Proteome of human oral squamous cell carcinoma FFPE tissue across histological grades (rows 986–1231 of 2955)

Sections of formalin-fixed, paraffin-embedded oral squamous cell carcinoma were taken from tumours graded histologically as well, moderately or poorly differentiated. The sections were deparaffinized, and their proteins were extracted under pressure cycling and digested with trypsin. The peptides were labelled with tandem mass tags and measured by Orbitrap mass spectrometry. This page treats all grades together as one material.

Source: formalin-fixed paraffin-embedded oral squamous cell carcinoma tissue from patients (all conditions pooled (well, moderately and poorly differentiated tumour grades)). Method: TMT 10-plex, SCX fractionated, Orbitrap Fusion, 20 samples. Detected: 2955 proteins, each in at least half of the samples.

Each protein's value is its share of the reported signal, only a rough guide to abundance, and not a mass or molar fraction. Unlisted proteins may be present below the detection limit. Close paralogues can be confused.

NP_002005.1#FKBP4#2288#peptidyl-prolyl cis-trans isomerase FKBP4 (4503729): 120 ppm; NP_002202.2#ITGB1#3688#integrin beta-1 isoform 1A precursor (19743813): 120 ppm; NP_004955.2#HDAC1#3065#histone deacetylase 1 (13128860): 120 ppm; NP_003592.3#SMARCA5#8467#SWI/SNF-related matrix-associated actin-dependent regulator of chromatin subfamily A member 5 (325651836): 120 ppm; NP_003925.1#FUBP3#8939#far upstream element-binding protein 3 (100816392): 120 ppm; NP_004868.1#GMFG#9535#glia maturation factor gamma isoform 1 (4758440): 120 ppm; NP_001159921.1#ITIH4#3700#inter-alpha-trypsin inhibitor heavy chain H4 isoform 2 precursor (262050538): 120 ppm; NP_001229326.1#TWF1#5756#twinfilin-1 isoform 1 (334848198): 120 ppm; YP_003024029.1#COX2#4513#cytochrome c oxidase subunit II (mitochondrion) (251831110): 120 ppm; NP_004951.1#FUS#2521#RNA-binding protein FUS isoform 1 (4826734): 120 ppm; NP_000497.1#F2#2147#prothrombin isoform 1 preproprotein (4503635): 120 ppm.
NP_004385.1#DAP#1611#death-associated protein 1 isoform 2 (4758120): 120 ppm; NP_001009931.1#HRNR#388697#hornerin (57864582): 120 ppm; NP_001243114.1#SNX12#29934#sorting nexin-12 isoform 1 (371874557): 120 ppm; NP_001243463.1#SLC25A1#6576#tricarboxylate transport protein, mitochondrial isoform b (374717343): 120 ppm; XP_016882594.1#UPF1#5976#PREDICTED: regulator of nonsense transcripts 1 isoform X1 (1034608858): 120 ppm; NP_005861.2#SAP18#10284#histone deacetylase complex subunit SAP18 (215490089): 120 ppm; NP_059118.2#CALML5#51806#calmodulin-like protein 5 (223278387): 110 ppm; XP_016876283.1#STK24#8428#PREDICTED: serine/threonine-protein kinase 24 isoform X1 (1034585082): 110 ppm; NP_005436.1#SMC3#9126#structural maintenance of chromosomes protein 3 (4885399): 110 ppm; NP_000932.3#POR#5447#NADPH--cytochrome P450 reductase (127139033): 110 ppm; NP_003283.2#TPR#7175#nucleoprotein TPR (114155142): 110 ppm.
XP_011508166.1#S100A13#6284#PREDICTED: protein S100-A13 isoform X1 (767910136): 110 ppm; NP_001289617.1#APOE#348#apolipoprotein E isoform a precursor (705044002): 110 ppm; NP_001540.2#IFIT3#3437#interferon-induced protein with tetratricopeptide repeats 3 isoform a (31542980): 110 ppm; XP_006710876.1#SARS#6301#PREDICTED: serine--tRNA ligase, cytoplasmic isoform X1 (578799563): 110 ppm; NP_001158507.1#FBLN2#2199#fibulin-2 isoform a precursor (259013547): 110 ppm; NP_001139786.1#ABHD14B#84836#protein ABHD14B isoform 1 (226443152): 110 ppm; NP_006383.2#NOP56#10528#nucleolar protein 56 (32483374): 110 ppm; NP_112240.1#ARPC5L#81873#actin-related protein 2/3 complex subunit 5-like protein (13569956): 110 ppm; NP_003744.1#EIF3D#8664#eukaryotic translation initiation factor 3 subunit D (4503523): 110 ppm; NP_004069.1#CSRP1#1465#cysteine and glycine-rich protein 1 isoform 1 (4758086): 110 ppm; NP_065392.1#APMAP#57136#adipocyte plasma membrane-associated protein (24308201): 110 ppm.
NP_003906.2#CPNE1#8904#copine-1 isoform b (197333761): 110 ppm; NP_149073.1#SARNP#84324#SAP domain-containing ribonucleoprotein (32129199): 110 ppm; NP_005497.1#SCARB2#950#lysosome membrane protein 2 isoform 1 precursor (5031631): 110 ppm; XP_005250074.1#GIMAP4#55303#PREDICTED: GTPase IMAP family member 4 isoform X1 (530387044): 110 ppm; NP_001018020.1#TPM1#7168#tropomyosin alpha-1 chain isoform Tpm1.3sm (63252906): 110 ppm; NP_001127956.1#TOMM5#401505#mitochondrial import receptor subunit TOM5 homolog isoform 3 (197333730): 110 ppm; NP_002807.1#PSMD12#5718#26S proteasome non-ATPase regulatory subunit 12 isoform 1 (4506221): 110 ppm; NP_001307.2#CSE1L#1434#exportin-2 isoform 1 (29029559): 110 ppm; XP_005261192.1#PFKL#5211#PREDICTED: ATP-dependent 6-phosphofructokinase, liver type isoform X3 (530419267): 110 ppm; NP_060697.4#UBA6#55236#ubiquitin-like modifier-activating enzyme 6 (150417996): 110 ppm; NP_940862.2#GBP6#163351#guanylate-binding protein 6 isoform 1 (157671915): 110 ppm.
NP_000202.3#ITGB2#3689#integrin beta-2 isoform 1 precursor (735367775): 110 ppm; NP_001091990.1#HTATIP2#10553#oxidoreductase HTATIP2 isoform a precursor (148728166): 110 ppm; NP_002077.1#GRB2#2885#growth factor receptor-bound protein 2 isoform 1 (4504111): 110 ppm; NP_003964.3#RPL14#9045#60S ribosomal protein L14 (78000181): 110 ppm; NP_005549.2#LAD1#3898#ladinin-1 (20070205): 110 ppm; NP_000628.2#GSR#2936#glutathione reductase, mitochondrial isoform 1 precursor (50301238): 110 ppm; NP_542380.1#APEX1#328#DNA-(apurinic or apyrimidinic site) lyase (18375505): 110 ppm; NP_006658.1#PGRMC1#10857#membrane-associated progesterone receptor component 1 isoform 1 (5729875): 110 ppm; XP_011532244.1#PRKAR2A#5576#PREDICTED: cAMP-dependent protein kinase type II-alpha regulatory subunit isoform X1 (767923834): 110 ppm; NP_116559.1#RECQL#5965#ATP-dependent DNA helicase Q1 (14591902): 110 ppm; NP_002803.2#PSMD8#5714#26S proteasome non-ATPase regulatory subunit 8 (156631005): 110 ppm.
NP_000137.2#FTL#2512#ferritin light chain (20149498): 110 ppm; NP_000117.1#ETFA#2108#electron transfer flavoprotein subunit alpha, mitochondrial isoform a (4503607): 110 ppm; NP_005650.2#UFD1L#7353#ubiquitin fusion degradation protein 1 homolog isoform A (29501813): 110 ppm; XP_005250105.1#SSBP1#6742#PREDICTED: single-stranded DNA-binding protein, mitochondrial isoform X1 (530387113): 110 ppm; XP_011508218.1#SPTA1#6708#PREDICTED: spectrin alpha chain, erythrocytic 1 isoform X1 (767910264): 110 ppm; NP_056474.2#RSL1D1#26156#ribosomal L1 domain-containing protein 1 (118498359): 110 ppm; XP_016873669.1#SSRP1#6749#PREDICTED: FACT complex subunit SSRP1 isoform X1 (1034575062): 110 ppm; NP_005773.3#ALYREF#10189#THO complex subunit 4 (238776833): 110 ppm; NP_001304092.1#C5#727#complement C5 isoform 2 (953514538): 110 ppm; NP_003361.1#VASP#7408#vasodilator-stimulated phosphoprotein (4507869): 110 ppm; NP_001185709.1#ARPC4#10093#actin-related protein 2/3 complex subunit 4 isoform c (311771647): 110 ppm.
NP_003818.2#NAPA#8775#alpha-soluble NSF attachment protein (47933379): 110 ppm; NP_000081.1#COL3A1#1281#collagen alpha-1(III) chain preproprotein (4502951): 110 ppm; XP_006719475.1#NACA#4666#PREDICTED: nascent polypeptide-associated complex subunit alpha isoform X1 (578823762): 110 ppm; NP_004291.1#ACP1#52#low molecular weight phosphotyrosine protein phosphatase isoform c (4757714): 110 ppm; XP_005262724.1#UGDH#7358#PREDICTED: UDP-glucose 6-dehydrogenase isoform X1 (530376515): 110 ppm; NP_002815.3#PTMS#5763#parathymosin (46276863): 110 ppm; NP_001018005.1#TPM1#7168#tropomyosin alpha-1 chain isoform Tpm1.1st (63252898): 100 ppm; NP_001241681.1#UQCRB#7381#cytochrome b-c1 complex subunit 7 isoform 3 (363498929): 100 ppm; NP_001302420.1#MPZ#4359#myelin protein P0 isoform L-MPZ precursor (937231667): 100 ppm; NP_006079.1#TUBB4B#10383#tubulin beta-4B chain (5174735): 100 ppm; XP_011509255.1#HIBCH#26275#PREDICTED: 3-hydroxyisobutyryl-CoA hydrolase, mitochondrial isoform X1 (767917547): 100 ppm.
NP_000531.2#RYR1#6261#ryanodine receptor 1 isoform 1 (113204615): 100 ppm; NP_659412.3#SLFN5#162394#schlafen family member 5 (145580600): 100 ppm; NP_620164.1#CMBL#134147#carboxymethylenebutenolidase homolog (20270371): 100 ppm; NP_057274.1#CRNN#49860#cornulin (7706635): 100 ppm; NP_002412.1#MMP1#4312#interstitial collagenase isoform 1 preproprotein (4505215): 100 ppm; NP_002473.2#NASP#4678#nuclear autoantigenic sperm protein isoform 2 (27262628): 100 ppm; NP_000149.3#GBE1#2632#1,4-alpha-glucan-branching enzyme (189458812): 100 ppm; NP_426359.1#CDC42#998#cell division control protein 42 homolog isoform 2 (16357472): 100 ppm; NP_056195.3#SAMM50#25813#sorting and assembly machinery component 50 homolog (225543166): 100 ppm; NP_008937.1#NUDT21#11051#cleavage and polyadenylation specificity factor subunit 5 (5901926): 100 ppm; NP_057417.3#SRRM2#23524#serine/arginine repetitive matrix protein 2 (118572613): 100 ppm.
NP_006308.3#BASP1#10409#brain acid soluble protein 1 (30795231): 100 ppm; NP_063940.1#DIABLO#56616#diablo homolog, mitochondrial isoform 1 precursor (9845297): 100 ppm; NP_005210.3#DIAPH1#1729#protein diaphanous homolog 1 isoform 1 (119395758): 100 ppm; NP_954592.1#CARM1#10498#histone-arginine methyltransferase CARM1 (40288288): 100 ppm; NP_003274.3#TNNT1#7138#troponin T, slow skeletal muscle isoform a (187173288): 100 ppm; XP_005245785.1#LYPLA2#11313#PREDICTED: acyl-protein thioesterase 2 isoform X1 (530360807): 100 ppm; XP_006720071.1#FERMT2#10979#PREDICTED: fermitin family homolog 2 isoform X1 (578825426): 100 ppm; XP_016869434.1#CPNE3#8895#PREDICTED: copine-3 isoform X1 (1034661896): 100 ppm; NP_001139280.1#ITGAM#3684#integrin alpha-M isoform 1 precursor (224831239): 100 ppm; NP_058197.2#OAS2#4939#2'-5'-oligoadenylate synthase 2 isoform 1 (74229019): 100 ppm; NP_057093.1#SH3GLB1#51100#endophilin-B1 isoform 1 (7705773): 100 ppm.
XP_005257674.2#STAT3#6774#PREDICTED: signal transducer and activator of transcription 3 isoform X1 (767995662): 100 ppm; XP_016857913.1#CAPZA1#829#PREDICTED: F-actin-capping protein subunit alpha-1 isoform X1 (1034562188): 100 ppm; NP_001186508.1#SUN2#25777#SUN domain-containing protein 2 isoform a (313760643): 100 ppm; NP_004860.2#VPS4B#9525#vacuolar protein sorting-associated protein 4B (17865802): 100 ppm; NP_055567.2#SPCS2#9789#signal peptidase complex subunit 2 (162417971): 100 ppm; NP_001026976.1#ALDH3A2#224#fatty aldehyde dehydrogenase isoform 1 (73466520): 100 ppm; NP_476516.1#NAA15#80155#N-alpha-acetyltransferase 15, NatA auxiliary subunit (17149828): 100 ppm; NP_002954.2#S100A7#6278#protein S100-A7 (115298657): 99 ppm; XP_005247870.2#FXR1#8087#PREDICTED: fragile X mental retardation syndrome-related protein 1 isoform X1 (767927731): 99 ppm; NP_057213.2#COPS4#51138#COP9 signalosome complex subunit 4 isoform 1 (38373690): 98 ppm; NP_612453.1#KCTD12#115207#BTB/POZ domain-containing protein KCTD12 (19923973): 98 ppm.
NP_001000.2#RPS5#6193#40S ribosomal protein S5 (13904870): 98 ppm; NP_000382.3#TPP1#1200#tripeptidyl-peptidase 1 preproprotein (5729770): 98 ppm; NP_054735.3#SACM1L#22908#phosphatidylinositide phosphatase SAC1 isoform 1 (190014578): 97 ppm; XP_011507206.1#LOC102724023#102724023#PREDICTED: ES1 protein homolog, mitochondrial isoform X2 (767900757): 97 ppm; NP_004699.1#PDCD5#9141#programmed cell death protein 5 (4759224): 97 ppm; NP_620150.1#ARL8A#127829#ADP-ribosylation factor-like protein 8A isoform 1 (20270343): 97 ppm; NP_005796.1#PSMD14#10213#26S proteasome non-ATPase regulatory subunit 14 (5031981): 97 ppm; NP_055635.3#TOMM70#9868#mitochondrial import receptor subunit TOM70 (54607135): 97 ppm; NP_006100.2#PRMT5#10419#protein arginine N-methyltransferase 5 isoform a (20070220): 97 ppm; NP_001310342.1#ALDH18A1#5832#delta-1-pyrroline-5-carboxylate synthase isoform 1 (1020738530): 96 ppm; NP_001238968.1#RAB5C#5878#ras-related protein Rab-5C isoform b (354721184): 96 ppm.
NP_001093205.1#CKMT2#1160#creatine kinase S-type, mitochondrial precursor (153251984): 96 ppm; NP_001631.3#APEH#327#acylamino-acid-releasing enzyme (23510451): 96 ppm; NP_057701.1#UFM1#51569#ubiquitin-fold modifier 1 isoform 1 precursor (7705300): 95 ppm; NP_001001975.1#ATP5D#513#ATP synthase subunit delta, mitochondrial precursor (50345991): 95 ppm; NP_061895.3#TMX3#54495#protein disulfide-isomerase TMX3 precursor (38505222): 95 ppm, seen in 15 of 20; NP_001684.2#ATP6V1B2#526#V-type proton ATPase subunit B, brain isoform (19913428): 95 ppm; NP_004199.1#AIFM1#9131#apoptosis-inducing factor 1, mitochondrial isoform AIF precursor (4757732): 94 ppm; NP_001995.1#FDPS#2224#farnesyl pyrophosphate synthase isoform a (4503685): 94 ppm; NP_001161726.1#OCIAD1#54940#OCIA domain-containing protein 1 isoform 4 (269914128): 94 ppm; NP_002201.1#ITGAV#3685#integrin alpha-V isoform 1 preproprotein (4504763): 94 ppm; NP_005883.2#FMNL1#752#formin-like protein 1 (33356148): 94 ppm.
NP_001760.1#CD9#928#CD9 antigen (4502693): 94 ppm; NP_006852.1#RAB35#11021#ras-related protein Rab-35 isoform 1 (5803135): 94 ppm; XP_016863377.1#ACSL1#2180#PREDICTED: long-chain-fatty-acid--CoA ligase 1 isoform X2 (1034638916): 94 ppm; NP_001300870.1#RHOA#387#transforming protein RhoA isoform 1 precursor (927669104): 93 ppm; NP_659477.2#PRKCDBP#112464#protein kinase C delta-binding protein (47132587): 93 ppm; NP_001304160.1#MTCH2#23788#mitochondrial carrier homolog 2 isoform 1x (954170033): 93 ppm; NP_001129166.1#VDAC3#7419#voltage-dependent anion-selective channel protein 3 isoform 2 (208879465): 93 ppm; NP_001171634.2#HADH#3033#hydroxyacyl-coenzyme A dehydrogenase, mitochondrial isoform 1 precursor (296179427): 92 ppm; XP_016862793.1#PARP9#83666#PREDICTED: poly (1034635891): 92 ppm; NP_789845.1#PPA2#27068#inorganic pyrophosphatase 2, mitochondrial isoform 1 precursor (29171702): 92 ppm; NP_001137359.1#COPS2#9318#COP9 signalosome complex subunit 2 isoform 2 (219842262): 92 ppm.
NP_001311062.1#XPNPEP1#7511#xaa-Pro aminopeptidase 1 isoform 6 (1022943224): 91 ppm; NP_060658.3#ATAD3A#55210#ATPase family AAA domain-containing protein 3A isoform 1 (283436220): 91 ppm; NP_001223.2#CASQ2#845#calsequestrin-2 precursor (119395727): 91 ppm; NP_001099008.1#MYBBP1A#10514#myb-binding protein 1A isoform 1 (157694494): 91 ppm; NP_036220.1#PGLS#25796#6-phosphogluconolactonase (6912586): 91 ppm; NP_003104.2#SP100#6672#nuclear autoantigen Sp-100 isoform 2 (19923236): 91 ppm; NP_004272.2#BAG3#9531#BAG family molecular chaperone regulator 3 (14043024): 91 ppm; NP_000980.1#RPL30#6156#60S ribosomal protein L30 (4506631): 91 ppm; NP_002887.2#RBM4#5936#RNA-binding protein 4 isoform 1 (93277122): 90 ppm; NP_057543.2#MZB1#51237#marginal zone B- and B1-cell-specific protein precursor (117938314): 90 ppm; XP_011540328.1#SLC16A1#6566#PREDICTED: monocarboxylate transporter 1 isoform X1 (767905752): 90 ppm.
XP_011511125.1#LPP#4026#PREDICTED: lipoma-preferred partner isoform X1 (767926729): 90 ppm; NP_001245218.1#SELENBP1#8991#selenium-binding protein 1 isoform 3 (385137130): 90 ppm; NP_004073.2#DCTN1#1639#dynactin subunit 1 isoform 1 (13259510): 89 ppm; XP_011525797.1#DMKN#93099#PREDICTED: dermokine isoform X1 (768012068): 89 ppm; NP_006321.1#LYPLA1#10434#acyl-protein thioesterase 1 isoform 1 (5453722): 89 ppm; NP_004554.3#PCK2#5106#phosphoenolpyruvate carboxykinase (614458221): 89 ppm; NP_008817.1#ATP5E#514#ATP synthase subunit epsilon, mitochondrial (5901896): 89 ppm; XP_006719589.1#PTPN11#5781#PREDICTED: tyrosine-protein phosphatase non-receptor type 11 isoform X1 (578824045): 89 ppm; XP_016868908.1#ASPH#444#PREDICTED: aspartyl/asparaginyl beta-hydroxylase isoform X1 (1034660280): 89 ppm; XP_011540361.1#C1QB#713#PREDICTED: complement C1q subcomponent subunit B isoform X1 (767905832): 88 ppm; NP_001240752.1#BLVRA#644#biliverdin reductase A precursor (359465572): 88 ppm.
NP_006344.1#HMGN4#10473#high mobility group nucleosome-binding domain-containing protein 4 (10835240): 88 ppm; NP_003698.1#RUVBL1#8607#ruvB-like 1 isoform 1 (4506753): 88 ppm; XP_011528188.1#COMT#1312#PREDICTED: catechol O-methyltransferase isoform X1 (768023409): 88 ppm; NP_003467.1#CSRP3#8048#cysteine and glycine-rich protein 3 (4502893): 88 ppm; NP_054757.1#BZW2#28969#basic leucine zipper and W2 domain-containing protein 2 (7661744): 88 ppm; NP_055870.2#SWAP70#23075#switch-associated protein 70 isoform 1 (93102364): 88 ppm; XP_011538278.1#TM9SF3#56889#PREDICTED: transmembrane 9 superfamily member 3 isoform X1 (767963323): 88 ppm; NP_663780.2#SYNM#23336#synemin isoform A (112382237): 87 ppm; NP_003192.1#TFAM#7019#transcription factor A, mitochondrial isoform 1 precursor (4507401): 87 ppm; XP_005259970.1#MAN2B1#4125#PREDICTED: lysosomal alpha-mannosidase isoform X1 (530414862): 87 ppm; XP_016865839.1#EPB41L2#2037#PREDICTED: band 4.1-like protein 2 isoform X1 (1034648755): 87 ppm.
NP_001136402.1#API5#8539#apoptosis inhibitor 5 isoform a (219283152): 87 ppm; NP_001302460.1#RPL26#6154#60S ribosomal protein L26 (937532788): 86 ppm; NP_006799.1#SEC61B#10952#protein transport protein Sec61 subunit beta (5803165): 86 ppm; NP_000659.2#ADH1B#125#alcohol dehydrogenase 1B isoform 1 (34577061): 86 ppm; NP_002007.1#FLG#2312#filaggrin (60097902): 86 ppm; XP_016884680.1#HUWE1#10075#PREDICTED: E3 ubiquitin-protein ligase HUWE1 isoform X1 (1034673276): 86 ppm; NP_004989.2#MYO1E#4643#unconventional myosin-Ie (55956916): 86 ppm; NP_001295126.1#SSR3#6747#translocon-associated protein subunit gamma isoform 1 (815891066): 86 ppm; NP_009166.2#XPOT#11260#exportin-T (8051636): 86 ppm; NP_001229236.1#PITRM1#10531#presequence protease, mitochondrial isoform 1 precursor (334085248): 86 ppm; XP_016870770.1#CLIC3#9022#PREDICTED: chloride intracellular channel protein 3 isoform X1 (1034671829): 86 ppm.
NP_003786.1#SNX3#8724#sorting nexin-3 isoform a (4507143): 86 ppm; NP_055045.2#SRP68#6730#signal recognition particle subunit SRP68 isoform 1 (24497620): 86 ppm; NP_001158287.1#ACIN1#22985#apoptotic chromatin condensation inducer in the nucleus isoform 3 (259906020): 86 ppm; NP_006787.2#AFG3L2#10939#AFG3-like protein 2 (300192933): 86 ppm; NP_004336.3#CAMP#820#cathelicidin antimicrobial peptide preproprotein (348041314): 85 ppm; XP_016873208.1#RHOG#391#PREDICTED: rho-related GTP-binding protein RhoG isoform X1 (1034573599): 85 ppm; NP_001041659.1#RCC1#1104#regulator of chromosome condensation isoform a (114796644): 85 ppm; NP_057001.1#GSTK1#373156#glutathione S-transferase kappa 1 isoform a (7705704): 85 ppm; NP_057039.1#MEMO1#51072#protein MEMO1 isoform 1 (7705720): 85 ppm, seen in 19 of 20; NP_004956.5#HMGN1#3150#non-histone chromosomal protein HMG-14 (48255933): 85 ppm; NP_002790.1#PSMB7#5695#proteasome subunit beta type-7 precursor (4506203): 85 ppm.
NP_064504.2#ZC3HAV1#56829#zinc finger CCCH-type antiviral protein 1 isoform 1 (27477136): 84 ppm; NP_004451.2#FAP#2191#prolyl endopeptidase FAP isoform 1 (16933540): 84 ppm; NP_877423.1#MCM4#4173#DNA replication licensing factor MCM4 (33469917): 84 ppm; XP_006717116.1#OSTF1#26578#PREDICTED: osteoclast-stimulating factor 1 isoform X1 (578817327): 84 ppm; NP_055703.1#FAM3C#10447#protein FAM3C precursor (7661714): 84 ppm; NP_001020419.1#DUT#1854#deoxyuridine 5'-triphosphate nucleotidohydrolase, mitochondrial isoform 1 precursor (70906441): 84 ppm; NP_057392.1#CMPK1#51727#UMP-CMP kinase isoform a (7706497): 83 ppm; NP_778238.1#KRT73#319101#keratin, type II cytoskeletal 73 (28173564): 83 ppm; XP_005272073.1#ERAP1#51752#PREDICTED: endoplasmic reticulum aminopeptidase 1 isoform X1 (530380011): 83 ppm; NP_005720.1#PPIF#10105#peptidyl-prolyl cis-trans isomerase F, mitochondrial precursor (5031987): 83 ppm; XP_011541080.1#DCPS#28960#PREDICTED: m7GpppX diphosphatase isoform X1 (767970038): 83 ppm.
NP_003095.2#SORD#6652#sorbitol dehydrogenase (156627571): 83 ppm; NP_003961.3#MYOM2#9172#myomesin-2 (611434985): 82 ppm; NP_057143.1#PPIL1#51645#peptidyl-prolyl cis-trans isomerase-like 1 (7706339): 82 ppm; XP_011526078.1#ELANE#1991#PREDICTED: neutrophil elastase isoform X1 (768001228): 82 ppm; NP_004887.2#VPS26A#9559#vacuolar protein sorting-associated protein 26A isoform 1 (17978519): 82 ppm; NP_057283.1#LSM7#51690#U6 snRNA-associated Sm-like protein LSm7 (7706423): 82 ppm; NP_066552.2#NDUFV2#4729#NADH dehydrogenase [ubiquinone] flavoprotein 2, mitochondrial precursor (222080062): 82 ppm; NP_000572.2#GPX1#2876#glutathione peroxidase 1 isoform 1 (41406084): 82 ppm; NP_002991.2#SDHB#6390#succinate dehydrogenase [ubiquinone] iron-sulfur subunit, mitochondrial precursor (115387094): 82 ppm; NP_001258851.1#SEC11A#23478#signal peptidase complex catalytic subunit SEC11A isoform 3 (429836839): 82 ppm; NP_689419.2#SNX6#58533#sorting nexin-6 isoform b (88703041): 82 ppm.
NP_004126.1#IDH3G#3421#isocitrate dehydrogenase (4758582): 82 ppm; XP_016875720.1#CD163#9332#PREDICTED: scavenger receptor cysteine-rich type 1 protein M130 isoform X1 (1034582386): 81 ppm; XP_005259443.1#ARHGEF1#9138#PREDICTED: rho guanine nucleotide exchange factor 1 isoform X1 (530417520): 81 ppm; XP_005258516.1#HNRNPUL1#11100#PREDICTED: heterogeneous nuclear ribonucleoprotein U-like protein 1 isoform X1 (530415584): 81 ppm; NP_002104.2#CFHR1#3078#complement factor H-related protein 1 precursor (118442839): 81 ppm, seen in 15 of 20; NP_006362.1#CRTAP#10491#cartilage-associated protein precursor (5453601): 81 ppm; NP_000145.1#GALK1#2584#galactokinase (4503895): 81 ppm; NP_006215.1#PITPNA#5306#phosphatidylinositol transfer protein alpha isoform (5453908): 81 ppm; NP_001307707.1#SCAMP2#10066#secretory carrier-associated membrane protein 2 isoform 1 (1003088831): 80 ppm; NP_004703.1#HGS#9146#hepatocyte growth factor-regulated tyrosine kinase substrate (4758528): 80 ppm; NP_004083.3#ECHS1#1892#enoyl-CoA hydratase, mitochondrial (194097323): 80 ppm.
NP_064502.9#LARS#51520#leucine--tRNA ligase, cytoplasmic isoform 1 (108773810): 80 ppm; NP_005265.1#GNG5#2787#guanine nucleotide-binding protein G(I)/G(S)/G(O) subunit gamma-5 precursor (4885287): 80 ppm; NP_001230175.1#P3H1#64175#prolyl 3-hydroxylase 1 isoform 3 precursor (342837704): 80 ppm; NP_001034554.1#SRSF5#6430#serine/arginine-rich splicing factor 5 (86991438): 80 ppm; XP_005252609.1#RSU1#6251#PREDICTED: ras suppressor protein 1 isoform X1 (530392364): 80 ppm; NP_000294.1#PMM2#5373#phosphomannomutase 2 (4557839): 80 ppm; NP_937818.1#NME1#4830#nucleoside diphosphate kinase A isoform a (38045913): 80 ppm; NP_036243.1#AHSA1#10598#activator of 90 kDa heat shock protein ATPase homolog 1 isoform 1 (6912280): 80 ppm, seen in 15 of 20; XP_006713535.1#TFG#10342#PREDICTED: protein TFG isoform X1 (578806985): 79 ppm; NP_001188408.1#CORO7-PAM16#100529144#CORO7-PAM16 protein (319918873): 79 ppm; XP_011538619.1#SGPL1#8879#PREDICTED: sphingosine-1-phosphate lyase 1 isoform X1 (767964184): 79 ppm.
NP_077739.1#DSC1#1823#desmocollin-1 isoform Dsc1a preproprotein (13435361): 79 ppm; NP_112576.1#SH3BGRL3#83442#SH3 domain-binding glutamic acid-rich-like protein 3 (13775198): 79 ppm; NP_003680.2#AKR7A2#8574#aflatoxin B1 aldehyde reductase member 2 isoform 1 (41327764): 79 ppm; NP_002096.1#H2AFX#3014#histone H2AX (4504253): 78 ppm.